NCU06355 Karyopherin, Neurospora crassa [Q7S9V1]

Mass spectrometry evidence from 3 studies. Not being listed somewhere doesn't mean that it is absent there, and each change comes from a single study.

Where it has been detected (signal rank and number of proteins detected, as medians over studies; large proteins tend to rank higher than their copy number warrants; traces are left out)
mycelium | rank 500 of 3600 (1 study)
cultured cells | rank 870 of 3200 (2 studies, 540 to 1200)
conidia | rank 1000 of 3600 (1 study)